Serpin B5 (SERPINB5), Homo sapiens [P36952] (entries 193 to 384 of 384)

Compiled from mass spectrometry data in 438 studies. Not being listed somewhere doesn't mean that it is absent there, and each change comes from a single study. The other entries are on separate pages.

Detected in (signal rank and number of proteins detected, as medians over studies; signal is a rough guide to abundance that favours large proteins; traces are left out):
• lung tumor; #1700 of 4700 (5 studies, 710 to 2300)
• pancreatic duct-like organoids; #1800 of 5200 (2 studies, 1700 to 2000)
• RERF-LC-KJ cells; #1500 of 3300 (1 study)
• H4 neuroglioma cells; #1500 of 3500 (1 study)
• MDA-MB-468 cells; #2100 of 6700 (3 studies, 1500 to 2700)
• granulosa cells; #1900 of 5200 (2 studies, 1300 to 2500)
• bronchoalveolar lavage fluid; #1500 of 3200 (2 studies, 990 to 2000)
• Caco-2 cells; #2400 of 7400 (1 study)
• SW480 cells; #2500 of 7900 (5 studies, 1800 to 4000)
• SKOV3-IP1 cells; #2200 of 6300 (1 study)
• U-87 MG cells; #1400 of 2500 (1 study)
• pancreas; #2300 of 6400 (1 study)
• SK-OV-3 cells; #2000 of 4400 (4 studies, 590 to 3000)
• NUGC cells; #1500 of 2200 (1 study)
• colon goblet cells; #2600 of 6800 (1 study)
• prostate; #1600 of 2500 (3 studies, 1300 to 3800)
• anterior lens capsule; #2400 of 5500 (1 study)
• exocrine pancreas parenchyma; #2500 of 5900 (1 study)
• bile duct; #2200 of 4600 (1 study)
• soleus muscle; #2500 of 5800 (1 study)
• MFM223 and MDA-MB-231 cells; #2800 of 6900 (1 study)
• LNCaP cells; #2700 of 6400 (4 studies, 2200 to 3300)
• ABC-1 cells; #2000 of 3300 (1 study)
• SW620 cells; #3100 of 7900 (1 study)
• epithelium overlying fibroblastic foci; #1700 of 2500 (1 study)
• subcutaneous adipose tissue; #2200 of 3900 (1 study)
• colon mucosa; #2500 of 4900 (1 study)
• breast tumor; #2200 of 3500 (4 studies, 220 to 4300)
• DLD-1 cells; #2800 of 5600 (4 studies, 790 to 3200)
• sperm; #2700 of 5000 (5 studies, 1200 to 4200)
• PSN1 cells; #3600 of 8900 (1 study)
• U2OS cells; #3200 of 6600 (3 studies, 1700 to 3700)
• trophectoderm-like cells; #3700 of 8600 (1 study)
• bladder cancer cell lines; #2800 of 4900 (1 study)
• choroid plexus organoids; #3200 of 6300 (1 study)
• WaGa cells (Homo sapiens with Merkel cell polyomavirus); #2600 of 4200 (1 study)
• 22Rv1 cells; #3100 of 5400 (2 studies, 2600 to 3600)
• Ishikawa cells; #3400 of 6800 (1 study)
• PEO1 cells; #3300 of 6300 (1 study)
• NIH:OVCAR-3 cells; #3000 of 4900 (1 study)
• Merkel cell carcinoma xenograft tumor (Homo sapiens with Mus musculus); #4400 of 11000 (1 study)
• testis; #3300 of 5700 (1 study)
• SK-MEL-28 cells; #4600 of 11000 (1 study)
• lung adenocarcinoma cells; #3800 of 7100 (2 studies, 2000 to 5500)
• A2780 cells; #3200 of 4900 (1 study)
• cultured cancer cells; #4300 of 8300 (1 study)
• JHOC-5 cells; #3400 of 5100 (1 study)
• MCF7 and T47D cells; #4100 of 7400 (1 study)
• OVCAR-3 cells; #4500 of 8700 (2 studies, 4000 to 4900)
• LM2 cells; #4200 of 7400 (1 study)
• Ewing sarcoma xenograft tumors (Homo sapiens with Mus musculus); #3600 of 5600 (1 study)
• cardiac organoids; #4400 of 6600 (1 study)
• ovarian tumor; #4900 of 7300 (3 studies, 4000 to 5300)
• iPSC-derived astrocytes (Homo sapiens with JC polyomavirus); #5100 of 7600 (1 study)
• T-REx-293 cells; #5800 of 8900 (1 study)

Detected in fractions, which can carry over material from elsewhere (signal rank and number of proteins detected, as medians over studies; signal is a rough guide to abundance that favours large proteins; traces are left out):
• HBEC3-KT cells, culture medium; #9 of 460 (1 study)
• HaCaT cells, culture medium; #35 of 1100 (3 studies, 15 to 90)
• HBEC34-KT cells, culture medium; #39 of 1400 (1 study)
• LoVo cells, culture medium; #58 of 2100 (1 study)
• OE21 cells, culture medium; #45 of 1200 (1 study)
• keratinocytes, culture medium; #70 of 1600 (1 study)
• HPDE cells, culture medium; #89 of 2000 (1 study)
• keratinocytes, integrin adhesion complexes; #89 of 1500 (1 study)
• LoVo cells, extracellular vesicles; #100 of 2000 (1 study)
• skin, cellular extract; #96 of 1500 (1 study)
• salivary pellicle, pellicle; #55 of 450 (1 study)
• MCF10A cells, extracellular vesicles; #97 of 1300 (2 studies, 82 to 110)
• HPDE H6c7 cells, culture medium; #71 of 510 (1 study)
• BxPC-3 cells, culture medium; #190 of 2600 (1 study)
• HNSCC cell lines, culture medium; #220 of 3000 (1 study)
• bronchial epithelial cells, mucus; #270 of 4000 (1 study)
• pancreatic cancer cell lines, cell surface; #260 of 3600 (1 study)
• nasal epithelial cells, mucus; #280 of 4000 (1 study)
• skin, amyloid fibril extract; #200 of 1900 (1 study)
• salivary pellicle, 3-min pellicle; #110 of 470 (1 study)
• LS1034 cells, culture medium; #410 of 5700 (1 study)
• A431 cells, culture medium; #190 of 1100 (1 study)
• bronchial epithelial cells, apical secretome; #140 of 500 (1 study)
• SiHa cells, cytoplasm; #290 of 2200 (1 study)
• saliva, extracellular vesicles; #190 of 900 (2 studies, 180 to 200)
• H1975 cells, culture medium; #160 of 640 (1 study)
• colorectal cancer organoids, culture medium; #440 of 3700 (1 study)
• N/TERT keratinocytes, cell surface; #420 of 2800 (1 study)
• NCI-H358 cells in decellularized lung scaffold, extracellular matrix extract (Homo sapiens with Rattus norvegicus); #440 of 3000 (1 study)
• MDA-MB-231 cells, extracellular vesicles; #240 of 860 (1 study)
• AsPC-1 cells, culture medium; #310 of 1300 (1 study)
• DOK cells, migrasomes; #420 of 2300 (1 study)
• pancreatic ductal adenocarcinoma cells, secretome; #500 of 3100 (1 study)
• pancreatic cancer cell lines, culture medium; #500 of 2900 (2 studies, 490 to 510)
• HT-29 cells, culture medium; #440 of 2200 (1 study)
• HCT116 cells, cytoplasm; #560 of 3000 (2 studies, 320 to 790)
• DiFi cells, extracellular nanoparticles; #380 of 1300 (1 study)
• HCT116 cells, culture medium; #530 of 2400 (2 studies, 430 to 630)
• KM12L4a cells, culture medium; #580 of 2700 (1 study)
• COLO 205 cells, culture medium; #570 of 2200 (1 study)
• colorectal cancer cell lines, culture medium; #770 of 4100 (1 study)
• fibroblasts, culture medium; #500 of 1700 (1 study)
• plasma cells, cell surface; #730 of 3500 (1 study)
• pancreatic cancer cell lines, nucleus; #690 of 2800 (1 study)
• SW480 cells, culture medium; #1100 of 5100 (1 study)
• BEAS-2B cells, cytoplasm; #1100 of 3800 (1 study)
• lung cancer cell lines, culture medium; #1200 of 4100 (1 study)
• A549 cells, late endosomes (Homo sapiens with Influenza A virus); #2100 of 7200 (1 study)

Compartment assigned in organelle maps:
• cytosol (UniProt gives secreted and extracellular space); HaCaT cells, CFBE41o- cells

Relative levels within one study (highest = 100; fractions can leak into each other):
• pleura cancer cell lines 100, esophagus cancer cell lines 95, large intestine cancer cell lines 81, stomach cancer cell lines 80, down to haematopoietic and lymphoid cancer cell lines 8
• HCC70 cells 100, HCC1937 cells 91, HCC1954 cells 90, HCC1569 cells 65, down to LCC2 cells 16
• HCC1143 cells 100, SUM149PT cells 98, HCC38 cells 76, BT-20 cells 21, down to T47D cells 13
• HCC1937 cells 100, HCC2157 cells 33, HCC1599 cells 26, MDA-MB-468 cells 23, down to BT-549 cells 13
• HT-29 cells 100, induced pluripotent stem cells 7, RKO cells 6
• epidermis 100, dermis 11, subcutis 8, stratum corneum 6
• KYSE-270 cells 100, SU.86.86 cells 25
• MKN cells 100, NUGC cells 4, HFE cells 1
• CAL-33 cells 100, HEK293T cells 7, SK-N-AS cells 6, Jurkat cells 3
• HCT116 cells 100, U2OS cells 11, HEK293T cells 6, RPE1 cells 4
• HuH-6 cells 100, SNU-387 cells 21, SNU-182 cells 2, HLE cells 1, down to PH5CH hepatocytes 1
• A431 cells 100, NCI-H1975 cells 3
• SW1990 cells 100, HPAC cells 96, AsPC-1 cells 76, Panc 10.05 cells 10
• Huh-6 cells 100, SNU-387 cells 21, SNU-182 cells 2, HLE cells 1, down to PH5CH cells 1
• NCI-H1437 cells culture medium 100, NCI-H1975 cells culture medium 66, NCI-H23 cells culture medium 9
• CaOV3 cells 100, A2780 cells 28, SK-OV-3 cells 17, NIH:OVCAR-3 cells 17, down to JHOC-5 cells 12
• gastric tumor tissue 100, gastric tumor stroma 45
• MCF10A cells 100, BT-549 cells 1, MDA-MB-231 cells 1

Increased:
• primary human alveolar type 2 epithelial cells cultured in decellularized human lung slices (newly synthesized proteins); day 13 vs day 7 of culture, cells from healthy lungs: 8-fold (n=5)
• albumin-depleted amniotic fluid from pregnant women; about 26 weeks vs about 20 weeks of gestation: 1.8-fold (n=7)
• albumin-depleted amniotic fluid from pregnant women; about 31-33 weeks vs about 20 weeks of gestation: 2.9-fold (n=7)
• human Calu-3 cells; SARS-CoV-2 infection (24 h) vs mock: 2.6-fold (n=3)
• colon tissue from colorectal cancer patients; colorectal cancer tumor vs adjacent normal tissue: 6.2-fold (n=45)
• colon mucosa from surgical resections of humans; inflamed Crohn's disease vs non-IBD control: 8.6-fold (n=8)
• colorectal adenocarcinoma tissue of colorectal cancer patients vs colonic mucosa of colorectal cancer patients; colorectal adenocarcinoma vs matched benign colonic mucosa: 15-fold (n=15)
• cultured human cells; covalent PIN1 inhibitor CL41 vs DMSO: 1.6-fold (n=2)
• cultured human cells; covalent PIN1 inhibitor CL71 vs DMSO: 1.5-fold (n=2)
• microdissected parenchymal regions of pancreas from pancreatic ductal adenocarcinoma patients; neoplastic parenchyma vs histologically healthy acinar parenchyma: 3.5-fold (n=9)
• human HaCaT keratinocyte cell line; conditioned medium from UVA-irradiated NHEK vs from non-irradiated NHEK: 1.6-fold (n=7)
• human HCT116 colorectal cancer cells; BRG1 knockout after 8 months vs early time point: 1.9-fold (n=2)
• human HCT116 colorectal carcinoma cells; auranofin vs untreated control: 2-fold (n=3)
• human HCT116 colorectal cancer cells; CSC-enriched spheroids in serum-free 3D culture vs adherent parental cells in serum-containing medium: 2.2-fold (n=3)
• human HT-1080 fibrosarcoma cells; miR-940 overexpression vs control pre-miR transfection: 1.5-fold (n=4)
• human HT29 colorectal cancer cells; PHD2 and GSTP1 double knockout vs control: 3-fold (n=3)
• human induced pluripotent stem cells differentiated into keratinocytes in culture; passage 0 vs day 17 of differentiation: 12-fold (n=5)
• liver tissue of patients with metastatic colorectal cancer vs colon tissue of patients with metastatic colorectal cancer; liver metastasis vs normal adjacent colon mucosa: 10-fold (n=4)
• lung tissue of non-small cell lung cancer patients; lung tumor vs normal tumor-adjacent tissue: 2.9-fold (n=25)
• early-stage non-small cell lung cancer tumours; squamous cell carcinoma vs adenocarcinoma: 3.7-fold (n=32)
• primary non-small cell lung tumours from patients; squamous cell carcinoma vs adenocarcinoma: 8.9-fold (n=24)
• human MCF-7 breast cancer cells; FGF2 (24 h) vs control: quantified only in FGF2 24 h (n=3)
• human MCF-7 breast cancer cells; FGF4 (24 h) vs control: quantified only in FGF4 24 h (n=3)
• human NCI-H1975 lung carcinoma cells; TGF-beta (24 h) vs unstimulated: 2-fold (n=3)
• formalin-fixed paraffin-embedded pancreas tissue from people; pancreatic ductal adenocarcinoma vs normal: quantified only in ductal adenocarcinoma (n=9)
• pancreatic cells differentiated in vitro from human embryonic stem cell line HUES8; day 59 duct-like organoids vs day 13 pancreatic progenitors: 36-fold (n=3)
• human PaTu-8902 pancreatic cancer cells; 500 nM brequinar (7 days) vs DMSO: 1.7-fold (n=3)
• human PaTu-8902 pancreatic cancer cells; 5 uM brequinar (7 days) vs DMSO: 4.3-fold (n=3)
• saliva of adults with stage III grade C periodontitis; 1 month after non-surgical periodontal treatment vs before treatment: 1.8-fold (n=10)
• human SKOV3-IP1 ovarian cancer cells; 500 nM decitabine vs untreated: 8.4-fold (n=3)
• human SW1222 colorectal cancer cells; hypoxia vs normoxia, both at pH 6.4: 1.8-fold (n=3)
• human SW1222 colorectal cancer cells; acidic pH 6.4 vs pH 7.4, both in hypoxia: 1.9-fold (n=3)
• tumour interstitial fluid from human skin tumour biopsies; squamous cell carcinoma vs basal cell carcinoma: 2.8-fold (n=7)
• human U2OS osteosarcoma cells; Nutlin-3a (24 h) vs DMSO, in parental cells: 5.7-fold (n=10)
• human U2OS osteosarcoma cells; Nutlin-3a (24 h) vs DMSO, in RFX7 knock-out cells: 4-fold (n=10)
• urine of adult people; CKD stage 3 vs healthy controls: 15-fold (n=6)
• urine of adult people; CKD stage 5 vs healthy controls: 28-fold (n=6)

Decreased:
• human 22Rv1 prostate cancer cells vs human RWPE-1 benign prostate epithelial cells; 22Rv1 prostate cancer cells vs benign RWPE-1 cells, both in MEM: 58-fold (n=3)
• human BT-549 breast cancer cells vs human MCF-10A breast epithelial cells; BT-549 triple-negative breast cancer cells vs non-tumorigenic MCF-10A cells: 3000-fold (n=9)
• embryoid bodies differentiated from human HS980 embryonic stem cells vs human HS980 embryonic stem cells; embryoid body differentiation vs undifferentiated stem cells: 1.8-fold (n=3)
• esophageal biopsies from humans; Barrett's esophagus vs normal esophagus: 2.9-fold (n=5)
• serum-free conditioned medium of human HBEC3-KT bronchial epithelial cells; EGFR L858R with dominant-negative p53 C-terminal fragment vs GFP with wild-type p53: 2.2-fold (n=3)
• human HCC827 lung adenocarcinoma cells; gefitinib-resistant HCC827/GR vs parental HCC827: quantified only in HCC827 parental (n=3)
• laser-microdissected inner epidermis (excluding stratum corneum) of human skin biopsies; lesional psoriasis skin vs healthy control skin: 1.9-fold (n=8)
• human LNCaP prostate cancer cells vs human RWPE-1 benign prostate epithelial cells; LNCaP prostate cancer cells vs benign RWPE-1 cells, both in MEM: 20-fold (n=3)
• human LNCaP cells grown in charcoal-stripped serum medium; 10 nM R1881 vs ethanol vehicle: 1.7-fold (n=3)
• formalin-fixed paraffin-embedded non-small cell lung cancer tissue; lung adenocarcinoma vs squamous cell carcinoma: 4-fold (n=14)
• human MDA-MB-231 breast cancer cells vs human MCF-10A breast epithelial cells; MDA-MB-231 triple-negative breast cancer cells vs non-tumorigenic MCF-10A cells: 4500-fold (n=9)
• human PC3 prostate cancer cells vs human RWPE-1 benign prostate epithelial cells; PC3 prostate cancer cells vs benign RWPE-1 cells, both in MEM: 1.6-fold (n=3)
• bioprinted 3D vascularized placenta barrier tissue models made from primary human trophoblasts and stroma cells; late-stage vs early-stage model: 1.7-fold (n=3)
• full-thickness skin biopsies from leg wounds of healthy older adults; 2 days after wounding vs 1 day after wounding: 2-fold (n=14)
• full-thickness skin biopsies from leg wounds of healthy older adults; 7 days after wounding vs 1 day after wounding: 1.4-fold (n=14)
• human SW620 colorectal adenocarcinoma cells vs human SW480 colorectal adenocarcinoma cells; SW620 vs SW480 cells: 2.4-fold (n=3)
• human naive pluripotent stem cells differentiated in 2D culture toward trophectoderm; 2% DMSO vs N2B27 medium without DMSO: 2.9-fold
• trophoblast organoids derived from human trophoblast stem cells; BAP1 overexpression vs control: 1.8-fold (n=3)

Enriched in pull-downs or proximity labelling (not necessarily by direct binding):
• anti-myc pull-downs from human HEK293T cells; EMC1-myc (Bpa variants) pull-down vs empty vector control: 5.1-fold (n=4)
• GST-maspin pull-downs from human MCF-10A cells vs GST pull-downs from human MCF-10A cells; GST-maspin pull-down vs GST alone, nocodazole-treated cells: 840-fold (n=2)
• human NCI-H69 small cell lung cancer cells; EZH2 ProtA-TurboID vs IgG control, after DMSO: 3.7-fold (n=3)

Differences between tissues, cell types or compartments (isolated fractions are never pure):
• Homo sapiens A549 cells; late vs early endosomes, infected without amphotericin B: 2-fold higher (n=3)
• cortical brain tissue of healthy adult humans; isolated cerebral vessels vs bulk cortical tissue: 13-fold higher (n=4)
• Homo sapiens; cultured fibroblasts vs cultured keratinocytes: quantified only in keratinocytes (n=5)
• conditioned medium of human DiFi colorectal cancer cells; supermeres vs extracellular vesicle pellet, 2D culture: 4.6-fold higher (n=3)
• conditioned medium of human DiFi colorectal cancer cells; supermeres vs extracellular vesicle pellet, 3D culture: 2.1-fold lower (n=3)
• Homo sapiens; tumor cell regions vs cancer-associated fibroblast regions: 2.2-fold higher (n=3)
• Homo sapiens; HCT116 vs HCT15 cells, both with BSA vehicle: 11-fold higher (n=6)
• Homo sapiens; HT-29 cells vs iPSCs: 15-fold higher (n=3)
• Homo sapiens; ductal organoids vs exocrine tissue: quantified only in Ductal organoids (n=2)
• Homo sapiens; PC3 vs 22RV1 cells, both vehicle controls in full medium: 7.4-fold higher (n=2)
• Homo sapiens; SCC-25 cells vs HSC-6 cells: 3.5-fold higher (n=3)

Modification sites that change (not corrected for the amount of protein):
• Y166 phosphotyrosine (P36952): orthotopic xenograft tumours of human HPAF-II pancreatic cancer cells in NSG mice; ETC-159 (56 h) vs vehicle: quantified only in vehicle (n=5)